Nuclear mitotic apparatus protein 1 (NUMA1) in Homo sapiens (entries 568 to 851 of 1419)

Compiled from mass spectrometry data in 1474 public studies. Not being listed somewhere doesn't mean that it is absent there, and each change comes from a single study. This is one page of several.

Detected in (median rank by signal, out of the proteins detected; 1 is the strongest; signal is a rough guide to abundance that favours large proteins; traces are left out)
  Huh7 cells — rank 1200 of 7000 (12 studies, middle half 710 to 1800)
  visceral adipose tissue — rank 680 of 2400 (2 studies, 640 to 720)
  H1975 cells — rank 780 of 3000 (1 study)
  epidermal keratinocytes — rank 820 of 3400 (2 studies, 610 to 1000)
  colon organoids — rank 830 of 3300 (3 studies, 820 to 1000)
  hippocampus — rank 930 of 4200 (3 studies, 900 to 1000)
  QH cells — rank 860 of 3500 (1 study)
  iPSC-derived astrocytes — rank 1200 of 6800 (4 studies, 170 to 2000)
  skin fibroblasts — rank 900 of 3900 (8 studies, middle half 410 to 1600)
  SUP-T1 cells — rank 750 of 2700 (2 studies, 440 to 1100)
  JSQ-3 cells — rank 820 of 3300 (1 study)
  distal colon — rank 570 of 1600 (1 study)
  iPSC-derived cardiomyocytes — rank 990 of 4600 (8 studies, middle half 600 to 1200)
  colorectal adenoma — rank 1000 of 5200 (2 studies, 810 to 1300)
  skull — rank 950 of 4200 (2 studies, 830 to 1100)
  thyroid — rank 640 of 1900 (2 studies, 200 to 1100)
  proximal colon — rank 580 of 1600 (1 study)
  H1792 cells — rank 790 of 2900 (1 study)
  WM-266-4 cells — rank 730 of 2500 (1 study)
  pancreatic tumor stroma — rank 650 of 1900 (1 study)
  air-liquid interface bronchial epithelial cultures (Homo sapiens with Rhinovirus C) — rank 650 of 1900 (1 study)
  stem cell-derived islets — rank 1000 of 4700 (1 study)
  hepatic stellate cells — rank 1200 of 6400 (1 study)
  MUTZ-3 cells — rank 960 of 4200 (1 study)
  internal thoracic artery endothelial cells — rank 820 of 3000 (1 study)
  cerebellum — rank 920 of 3700 (4 studies, 300 to 1400)
  iPSC-derived neurons — rank 1200 of 6600 (5 studies, 300 to 2500)
  lateral ganglionic eminence — rank 420 of 770 (1 study)
  K562 cells — rank 1200 of 5900 (22 studies, middle half 570 to 1400)
  HEL cells — rank 1100 of 5500 (1 study)
  Flp-In 293 cells — rank 1300 of 7700 (1 study)
  skull bone marrow — rank 1000 of 4300 (1 study)
  CD4+ CAR-T cells — rank 1100 of 5100 (1 study)
  bronchial epithelial cells — rank 930 of 3600 (2 studies, 710 to 1100)
  iPSC-derived neural stem cells (Homo sapiens with Dengue virus) — rank 600 of 1500 (1 study)
  lung microvascular endothelial cells — rank 1100 of 4600 (1 study)
  UPMM2 cells — rank 850 of 3000 (1 study)
  uterosacral ligament — rank 460 of 870 (1 study)
  lung alveoli — rank 650 of 1700 (1 study)
  terminal ileum — rank 610 of 1500 (1 study)
  iPSC-derived macrophages — rank 1100 of 5300 (3 studies, 1000 to 2100)
  SQ20B cells — rank 900 of 3200 (1 study)
  oral squamous cell carcinoma — rank 1100 of 4600 (1 study)
  myotubes — rank 960 of 3700 (2 studies, 890 to 1000)
  left atrium — rank 1200 of 5300 (1 study)
  U-87 MG cells — rank 1100 of 5200 (4 studies, 520 to 1400)
  A375R cells — rank 1200 of 5600 (1 study)
  MO3.13 cells — rank 710 of 2000 (3 studies, 560 to 890)
  chorionic villi — rank 620 of 1500 (1 study)
  HEK293A cells — rank 1100 of 4400 (1 study)
  brain microvascular endothelial cells — rank 1100 of 4900 (5 studies, 890 to 1300)
  BJ fibroblasts — rank 800 of 2500 (1 study)
  heart left ventricle — rank 1200 of 5500 (3 studies, 630 to 2100)
  menstrual blood-derived mesenchymal stem cells — rank 580 of 1300 (1 study)
  HK-2 cells — rank 1100 of 4600 (2 studies, 740 to 1500)
  pelvis bone marrow — rank 1200 of 5500 (1 study)
  SW1463 cells — rank 1500 of 8600 (1 study)
  sputum — rank 700 of 1800 (1 study)
  pelvis — rank 1200 of 5400 (1 study)
  ileal surface epithelium — rank 540 of 1100 (1 study)
  fibroblastic foci — rank 740 of 2000 (2 studies, 690 to 780)
  LN-18 cells — rank 790 of 2300 (1 study)
  bronchoalveolar lavage fluid — rank 870 of 2800 (2 studies, 550 to 1200)
  high-grade glioma — rank 980 of 3500 (2 studies, 850 to 1100)
  outer foreskin — rank 410 of 600 (1 study)
  dorsal subventricular zone — rank 460 of 770 (1 study)
  C1R cells — rank 790 of 2200 (1 study)
  CA1 region of hippocampus — rank 1200 of 5300 (1 study)
  BPH1 cells — rank 660 of 1600 (1 study)
  bone marrow mesenchymal stromal cells — rank 1200 of 4800 (2 studies, 880 to 1400)
  143B cells — rank 1100 of 4500 (1 study)
  entorhinal cortex — rank 1200 of 4800 (1 study)
  KM12SM cells — rank 1400 of 6700 (1 study)
  mature scar — rank 640 of 1400 (1 study)
  A-498 cells — rank 1200 of 5300 (2 studies, 420 to 2000)
  UMRC-2 cells — rank 830 of 2400 (1 study)
  A549-ACE2 cells (Homo sapiens with Severe acute respiratory syndrome-related coronavirus) — rank 1300 of 5700 (1 study)
  medial ganglionic eminence — rank 470 of 760 (1 study)
  gastric tumor tissue immune cells — rank 690 of 1600 (1 study)
  iPSC-derived neural stem cells — rank 660 of 1500 (1 study)
  H460 cells — rank 1200 of 4800 (2 studies, 610 to 1800)
  2102Ep cells — rank 970 of 3200 (1 study)
  IMR-90 cells — rank 1500 of 7500 (1 study)
  HFF-1 cells — rank 1200 of 4700 (4 studies, 240 to 2200)
  pluripotent stem cells — rank 1300 of 5600 (1 study)
  HSC-6 cells — rank 980 of 3200 (1 study)
  OCI-AML3 cells — rank 1100 of 4100 (3 studies, 240 to 1600)
  EGI-1 cells — rank 1300 of 5800 (1 study)
  placenta barrier model — rank 1500 of 7000 (1 study)
  BT-20 cells — rank 1400 of 6000 (2 studies, 66 to 2700)
  CD8+ T cell clones — rank 940 of 2800 (1 study)
  skeletal muscle myotubes — rank 1000 of 3400 (2 studies, 750 to 1300)
  lymph node — rank 800 of 2000 (1 study)
  tonsil — rank 1100 of 3600 (2 studies, 730 to 1400)
  macrophages — rank 1100 of 3600 (2 studies, 560 to 1600)
  NCI-H23 cells — rank 1300 of 5400 (2 studies, 500 to 2100)
  sonicate fluid — rank 940 of 2700 (1 study)
  HD-MB03 cells — rank 1200 of 4300 (2 studies, 960 to 1400)
  JHOC-5 cells — rank 1500 of 6900 (2 studies, 1200 to 1800)
  iPSC-derived neural stem cells (Homo sapiens with Zika virus) — rank 700 of 1500 (1 study)
  MEG-01 cells — rank 1600 of 7300 (2 studies, 1400 to 1800)
  A431 cells — rank 1600 of 7900 (3 studies, 1600 to 2000)
  placenta — rank 730 of 1600 (1 study)
  white matter — rank 1000 of 3100 (4 studies, 570 to 2000)
  skin dermal-epidermal junction — rank 560 of 920 (1 study)
  myoblasts (Homo sapiens with Zika virus) — rank 1100 of 3300 (1 study)
  intestine — rank 900 of 2400 (2 studies, 860 to 940)
  vertebra bone marrow — rank 1400 of 5400 (1 study)
  HUVEC — rank 1500 of 6500 (5 studies, 370 to 1900)
  right atrial appendage — rank 1200 of 3900 (1 study)
  hepatic progenitor cells — rank 1100 of 3400 (1 study)
  Caki-1 cells — rank 990 of 2800 (2 studies, 780 to 1200)
  trophectoderm-like cells — rank 1700 of 8600 (1 study)
  anterior lens capsule — rank 1400 of 5500 (1 study)
  786-O cells — rank 880 of 2200 (1 study)
  brown adipocytes — rank 1000 of 3100 (1 study)
  RT-112 cells — rank 960 of 2600 (2 studies, 200 to 1700)
  mammary gland — rank 580 of 950 (1 study)
  HMy2.C1R cells — rank 1700 of 7700 (1 study)
  colon cancer cells — rank 1500 of 6100 (1 study)
  striatum — rank 550 of 840 (1 study)
  hematopoietic stem cells — rank 1100 of 3500 (1 study)
  adipose-derived stem cells — rank 1100 of 3100 (1 study)
  SK-N-BE(2) cells — rank 1500 of 6600 (2 studies, 20 to 3100)
  brain — rank 1300 of 4500 (4 studies, 420 to 2000)
  SGBS preadipocytes — rank 980 of 2600 (1 study)
  KM12C cells — rank 1600 of 6800 (1 study)
  testicular peritubular cells — rank 980 of 2600 (2 studies, 610 to 1300)
  myoblasts — rank 1100 of 3400 (1 study)
  HFF-1 cells (Homo sapiens with Monkeypox virus) — rank 1100 of 3000 (1 study)
  cerebellar cortex — rank 550 of 790 (1 study)
  RD cells (Homo sapiens with Enterovirus A71) — rank 1000 of 2600 (1 study)
  CHLA-266 cells — rank 1000 of 2700 (1 study)
  intrahepatic cholangiocarcinoma cell lines — rank 1000 of 2700 (1 study)
  OCI-AML2 cells — rank 1400 of 5200 (2 studies, 270 to 2600)
  Caki-2 cells — rank 1100 of 3300 (1 study)
  triple-negative breast cancer cells — rank 950 of 2300 (1 study)
  PC-3 and PC-3M cells — rank 1000 of 2600 (1 study)
  aortic endothelial cells — rank 1600 of 6100 (2 studies, 910 to 2200)
  cerebral cortex — rank 1500 of 5500 (5 studies, 620 to 2800)
  dermal fibroblasts — rank 1500 of 5700 (9 studies, middle half 1000 to 1600)
  muscle-tendon tissue — rank 1100 of 3000 (1 study)
  NCI-H1650 cells — rank 1200 of 3300 (1 study)
  gastric tumor stroma — rank 800 of 1500 (1 study)
  thoracic aorta — rank 1700 of 6800 (1 study)
  Huh7 xenograft tumor (Homo sapiens with Mus musculus) — rank 1400 of 4400 (1 study)
  Ramos cells — rank 1400 of 4500 (5 studies, 430 to 2900)
  HEK293 Flp-In cells — rank 1900 of 8400 (1 study)
  brain endothelial cells — rank 1900 of 8500 (1 study)
  alveoli — rank 780 of 1400 (1 study)
  kidney endothelial cells — rank 1900 of 8500 (1 study)
  neuroepithelial stem cells — rank 1200 of 3200 (1 study)
  seminal vesicle — rank 900 of 1800 (1 study)
  premotor cortex — rank 1300 of 3700 (1 study)
  glioma stem cells — rank 1800 of 7000 (3 studies, 810 to 5600)
  colon goblet cells — rank 1700 of 6800 (1 study)
  THP-1 macrophages — rank 1500 of 4800 (9 studies, middle half 650 to 2100)
  HepG2 cells — rank 1600 of 5800 (21 studies, middle half 840 to 2000)
  liver metastasis — rank 1800 of 7000 (1 study)
  SK-MEL-239 cells — rank 1500 of 4700 (1 study)
  podocytes — rank 1100 of 2700 (2 studies, 580 to 1700)
  esophageal epithelium — rank 1100 of 2500 (1 study)
  lung endothelial cells — rank 2000 of 8500 (1 study)
  myocardium — rank 1700 of 6000 (1 study)
  appendix — rank 1000 of 2000 (1 study)
  pheochromocytoma cells — rank 1300 of 3600 (1 study)
  dorsolateral prefrontal cortex — rank 1200 of 2800 (1 study)
  trophoblast stem cells — rank 1600 of 5200 (2 studies, 140 to 3100)
  subcutaneous adipose tissue — rank 1400 of 3900 (3 studies, 730 to 1500)
  hippocampal graft (Homo sapiens with Mus musculus) — rank 2000 of 7600 (1 study)
  HGEK-16 gingival keratinocytes — rank 1300 of 3100 (1 study)
  left atrial appendage — rank 1100 of 2200 (1 study)
  bone marrow mesenchymal progenitor cells — rank 1400 of 3500 (1 study)
  H226 cells — rank 1300 of 3100 (1 study)
  epithelial cells — rank 1200 of 2900 (1 study)
  cytotrophoblast progenitor cells — rank 1300 of 2900 (1 study)
  skeletal muscle — rank 1300 of 3200 (5 studies, 220 to 2400)
  olfactory mucosa — rank 1400 of 3300 (1 study)
  hepatocyte-like cells — rank 1400 of 3300 (1 study)
  coronary artery endothelial cells — rank 1500 of 3900 (4 studies, 1000 to 2300)
  intestinal organoid monolayers (Homo sapiens with microbial community) — rank 1900 of 6300 (1 study)
  gingiva — rank 920 of 1400 (1 study)
  meninges — rank 1300 of 2800 (2 studies, 1000 to 1500)
  endothelial colony forming cells — rank 2200 of 8300 (1 study)
  cardiac endothelial cells — rank 2200 of 8400 (1 study)
  imBMEP-A cells — rank 1500 of 3500 (1 study)
  iPSC-derived endothelial cells — rank 2000 of 6700 (1 study)
  monocyte-derived macrophages — rank 1800 of 5000 (8 studies, middle half 1200 to 2300)
  jejunal enteroids — rank 2000 of 6700 (1 study)
  SCC61 cells — rank 1400 of 3300 (1 study)
  HepaRG cells — rank 1200 of 2200 (1 study)
  cardiac fibroblasts — rank 1300 of 2400 (1 study)
  HGEK-16 gingival keratinocytes (Homo sapiens with Aggregatibacter aphrophilus) — rank 1500 of 3300 (1 study)
  amniotic fluid cells — rank 1300 of 2700 (1 study)
  liver — rank 1800 of 4800 (16 studies, middle half 1100 to 2600)
  HGEK-16 gingival keratinocytes (Homo sapiens with Aggregatibacter actinomycetemcomitans) — rank 1500 of 3300 (1 study)
  dentate gyrus — rank 1800 of 4900 (1 study)
  jejunal enterocytes — rank 2100 of 6200 (1 study)
  liver endothelial cells — rank 2400 of 8400 (1 study)
  gastric tumor tissue — rank 1000 of 1500 (1 study)
  VL-17A cells — rank 2100 of 6100 (1 study)
  decidua — rank 1200 of 1900 (1 study)
  WI-38 cells — rank 1400 of 2500 (1 study)
  alveolar type 2 epithelial cells — rank 1400 of 2600 (1 study)
  AGS cells — rank 2000 of 5300 (3 studies, 1900 to 2100)
  bile duct — rank 1400 of 2800 (2 studies, 610 to 2300)
  induced hepatocytes — rank 2100 of 5900 (1 study)
  HGEK-16 gingival keratinocytes (Homo sapiens with Aggregatibacter aphrophilus with Aggregatibacter actinomycetemcomitans) — rank 1600 of 3300 (1 study)
  soleus muscle — rank 1900 of 4700 (2 studies, 1600 to 2200)
  olfactory bulb — rank 1500 of 3000 (2 studies, 970 to 2100)
  pancreatic β-like cell spheroids — rank 1400 of 2400 (1 study)
  medulla oblongata — rank 1600 of 2900 (1 study)
  gingival crevicular fluid (Homo sapiens with microbial community) — rank 1500 of 2500 (1 study)
  differentiated neurons — rank 1700 of 3200 (1 study)
  anus — rank 1500 of 2600 (1 study)
  jejunal mucosa — rank 2400 of 6400 (1 study)
  amnion — rank 1400 of 2100 (1 study)
  3D bone model — rank 1700 of 3300 (1 study)
  cholangiocytes — rank 2700 of 7500 (1 study)
  microglia — rank 2600 of 7200 (1 study)
  blood outgrowth endothelial cells — rank 2800 of 8300 (1 study)
  hepatocyte spheroids — rank 1700 of 3100 (1 study)
  aortic valve — rank 2000 of 3800 (1 study)
  hepatocytes — rank 2000 of 3800 (6 studies, 1300 to 2700)
  iPSC-derived midbrain dopaminergic neurons — rank 2600 of 6800 (2 studies, 2200 to 3100)
  epidermis of skin equivalent — rank 1900 of 3700 (1 study)
  thrombus — rank 1500 of 2300 (1 study)
  interventricular septum — rank 2400 of 5400 (1 study)
  circulating osteoprogenitor cells — rank 1700 of 2900 (1 study)
  cultured adipocytes — rank 2500 of 6000 (1 study)
  stratum corneum — rank 2000 of 3500 (1 study)
  2-cell embryo — rank 2600 of 6100 (1 study)
  sperm — rank 2400 of 5000 (1 study)
  carotid atherosclerotic plaque — rank 2200 of 4400 (1 study)
  germinal vesicle oocytes — rank 2600 of 6000 (1 study)
  substantia nigra — rank 2400 of 5200 (1 study)
  femoral artery — rank 2000 of 3600 (1 study)
  uterine fluid — rank 1700 of 2400 (1 study)
  AC16 cells — rank 2700 of 6500 (2 studies, 1700 to 3800)
  monocyte-derived mature dendritic cells (Homo sapiens with Human alphaherpesvirus 2) — rank 2100 of 3900 (1 study)
  mature monocyte-derived dendritic cells (Homo sapiens with human herpesvirus 1) — rank 2100 of 3800 (1 study)
  Huh-7 Lunet cells — rank 1800 of 2700 (1 study)
  C3A cells — rank 2100 of 3400 (1 study)
  heart — rank 2400 of 4200 (3 studies, 360 to 2800)
  rectal cancer — rank 2300 of 4000 (1 study)
  left ventricle — rank 2600 of 5000 (5 studies, 1300 to 3000)
  monocyte-derived mature dendritic cells (Homo sapiens with Human alphaherpesvirus 1) — rank 2300 of 3900 (1 study)
  skin organoid epidermis — rank 3200 of 7100 (1 study)
  limbal epithelial stem cells — rank 2400 of 4100 (1 study)
  temporal cortex — rank 2700 of 4800 (2 studies, 1900 to 3500)
  middle temporal gyrus — rank 2200 of 3200 (1 study)
  primary hepatocytes — rank 2900 of 5400 (2 studies)
  mature monocyte-derived dendritic cells (Homo sapiens with human herpesvirus 2) — rank 2500 of 3800 (1 study)
  LX-2 cells — rank 3400 of 7300 (2 studies, 3000 to 3900)
  monocyte-derived mature dendritic cells — rank 2600 of 3900 (1 study)
  occipital cortex — rank 2600 of 3800 (1 study)
  parietal cortex — rank 2600 of 3700 (1 study)
  brainstem — rank 2700 of 4000 (1 study)
  mature monocyte-derived dendritic cells — rank 2600 of 3800 (1 study)
  HCC1937 cells — rank 2800 of 4100 (1 study)
  blastocyst — rank 3600 of 5800 (1 study)

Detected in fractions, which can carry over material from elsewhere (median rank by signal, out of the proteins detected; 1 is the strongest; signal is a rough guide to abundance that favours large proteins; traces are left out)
  fibroblasts, nucleus — rank 20 of 6600 (1 study)
  fibroblasts, nucleus (Homo sapiens with Murine respirovirus) — rank 21 of 6600 (1 study)
  RPE1 cells, chromatin — rank 30 of 4600 (1 study)
  SK-BR-3 cells, membranes — rank 37 of 2500 (1 study)
  HAP1 cells, nucleus — rank 40 of 2400 (1 study)
  KBM-7 cells, chromatin — rank 52 of 3200 (1 study)
  Huh7 cells, nucleus — rank 62 of 4200 (1 study)
  PNT2 cells, membranes — rank 72 of 3000 (1 study)
  pancreatic cancer cell lines, culture medium — rank 88 of 4100 (1 study)
  RS4;11 cells, cell surface — rank 71 of 2600 (1 study)
  HEK293 cells, chromatin — rank 94 of 4500 (1 study)
  HCC4018 cells, culture medium — rank 55 of 1500 (1 study)
  fetal cortex cerebroids, soluble ECM fraction — rank 86 of 2800 (1 study)
  HEK293T cells, polyG inclusions — rank 37 of 520 (1 study)
  colorectal cancer cell lines, culture medium — rank 110 of 4100 (1 study)
  MDA-MB-468 cells, culture medium — rank 85 of 2400 (1 study)
  REH cells, nucleus — rank 64 of 1400 (1 study)
  lung cancer cell lines, culture medium — rank 110 of 4100 (1 study)
  keratinocytes, integrin adhesion complexes — rank 68 of 1500 (1 study)
  U2OS cells, chromatin — rank 120 of 3600 (2 studies, 100 to 140)
  cancer-associated fibroblasts, culture medium — rank 140 of 4100 (1 study)
  HEK293T cells, FUS droplets — rank 100 of 2400 (1 study)
  HEK293 cells, Sarkosyl-soluble fraction — rank 130 of 3300 (1 study)